## APZ42_024252, CTP:phosphoethanolamine cytidylyltransferase in Daphnia magna

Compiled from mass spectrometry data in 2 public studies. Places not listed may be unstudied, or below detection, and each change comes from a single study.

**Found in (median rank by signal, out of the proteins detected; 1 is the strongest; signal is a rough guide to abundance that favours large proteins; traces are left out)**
  gut: #950 of 5000 (1 study)
  whole body: #970 of 4400 (1 study)
  whole organism: #960 of 2300 (1 study)